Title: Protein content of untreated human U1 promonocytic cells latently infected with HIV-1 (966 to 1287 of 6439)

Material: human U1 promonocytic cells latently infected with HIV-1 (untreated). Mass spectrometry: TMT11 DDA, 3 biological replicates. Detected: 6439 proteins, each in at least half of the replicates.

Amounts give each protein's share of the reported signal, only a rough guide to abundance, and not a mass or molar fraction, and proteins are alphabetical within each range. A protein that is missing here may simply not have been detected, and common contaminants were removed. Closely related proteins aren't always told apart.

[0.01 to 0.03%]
ACAD9
ACADVL
ACAP2
ACP1
ACSL3
ADSL
AIFM1
AKR1A1
AKR7A2
ALDH16A1
ALDH1B1
ANLN
ANP32E
AP1B1
AP1G1
AP1M1
AP3D1
APBB1IP
APMAP
APRT
AQR
ARF3
ARHGAP1
ASCC3
ASL
ASMTL
ATG7
ATP6V1C1
ATXN10
BAG6
BASP1
BIN2
BIRC6
BLVRA
BOP1
BUB3
C9orf78
CAPNS1
CBX5
CDK6
CEBPZ
CIAPIN1
CIP2A
CLPB
CLTB
CNP
COPE
COPS3
COPS4
CPSF3
CPSF6
CPSF7
CPT2
CRYBG1
CSNK2A1
CTNNBL1
CTSC
CUL3
CUL4A
CYRIB
DAZAP1
DCXR
DDX27
DDX42
DECR1
DEF6
DHCR7
DHX30
DLAT
DNAJB1
DNAJC11
DNAJC9
DOCK10
DOCK8
DYNC1I2
EBNA1BP2
EHD1
EIF2AK2
EIF2B1
EIF3K
EIF3M
EIF5A
ELP1
EML4
ENY2
ERAP1
ERCC6L
ERLIN2
ERP44
ETF1
EWSR1
FAM98B
FANCI
FKBP8
FLOT2
FNBP1
G3BP1
GALK2
GBF1
GEMIN4
GIGYF2
GLG1
GNAI2
GNL3
GOLGA3
GOT1
GOT2
GPS1
GTF2F2
GTPBP4
H2AZ2
HDAC1
HDAC2
HDGFL2
HEBP2
HIBCH
HMGB3
HPRT1
HTATSF1
IDH3B
IGBP1
ILK
IPO4
IPO9
IRF2BP2
IST1
ITGA4
KDM3B
KIF2A
KIF2C
KMT2A
LACTB2
LCP2
LIMA1
LMAN1
LPXN
LRRC47
LZTFL1
M6PR
MAD2L1
MAPK1
MAPKAPK3
MAT2B
MBNL1
MCMBP
METAP2
MFAP1
MLEC
MMS19
MPHOSPH10
MRE11
MRPL11
MRPL12
MRTO4
MTPN
MYDGF
MYH16
NAA10
NACA
NAE1
NAP1L1
NAPA
NCBP1
NDUFAB1
NDUFS1
NDUFV1
NME1
NOL11
NOL6
NPC2
NRDC
NUDCD1
NUDCD3
NUDT5
NUFIP2
NUP107
NUP133
NUP160
OGDH
PACSIN2
PAFAH1B3
PAPSS1
PCID2
PDCD4
PFDN6
PGAM5
PHF5A
PIN1
PITPNB
PKN1
PM20D2
PMPCA
PMPCB
POLA1
POLR1A
POLR1B
POR
PPAT
PPHLN1
PPIG
PPIH
PPM1B
PPP1R12A
PPP1R18
PPP2R2A
PPP6C
PPT1
PRAM1
PRPF31
PRPF4
PRPS2
PSMA5
PSMB7
PSMD4
PSMD5
PSMD8
PTPN11
PTPRC
PUS1
PYGB
RAB2A
RAB35
RAB3GAP1
RAB5C
RAB8A
RBBP4
RBBP7
RBM12
RBM22
RCC1
RFC3
RFC4
RHOG
RNASEH2B
RNF40
ROCK1
ROCK2
RPAP3
RPL27
RPL38
RPN2
RPRD1B
RPS14
RPS15
RPS27
RPS6KA1
RPS6KA3
RRP1
RRP1B
RTF1
SAFB2
SATB1
SEC13
SEC23B
SEC24C
SEPTIN2
SERPINB1
SERPINB8
SF3A2
SH3BGRL3
SH3BP1
SH3GL1
SKAP2
SLC1A5
SLC25A24
SLIRP
SLTM
SMARCA4
SMARCC2
SNRPD3
SNRPG
SNU13
SNX6
SPCS2
SRM
SRP14
SRPRA
SRPRB
SRSF11
SRSF4
SRSF5
STT3A
SUCLG2
SUMO1
SWAP70
TARDBP
TASOR
TBC1D5
TBCB
TFAM
THUMPD1
TIMM50
TMED2
TMEM214
TMOD3
TMPO
TPD52L2
TRIR
TRMT6
TSR1
TTLL12
TWF2
TXLNA
TXNDC12
UBA3
UBE2K
UBR5
UCHL3
UCHL5
UMPS
UTRN
VPS29
WDR3
WDR75
WDR82
XPO7
XPOT
XRCC1
YKT6
ZC3H18
ZC3HAV1
ZRANB2